# Note:Similar to TSC10 3-ketodihydrosphingosine reductase TSC10 (Yarrowia lipolytica (strain CLIB 122 / E 150)) (TSC10) in Yarrowia lipolytica [YALI_ATCC20460_B007140.1]

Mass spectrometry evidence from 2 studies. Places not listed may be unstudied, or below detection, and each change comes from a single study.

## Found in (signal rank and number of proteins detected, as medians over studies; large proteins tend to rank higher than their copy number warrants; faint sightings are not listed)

cultured cells	no. 2000 of 4300 (2 studies, 1500 to 2400)

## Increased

Yarrowia lipolytica W29 cells in a time-course culture; 29 h vs 8 h: 1.5× (n=2)
Yarrowia lipolytica W29 cells in a time-course culture; 50 h vs 8 h: 1.5× (n=3)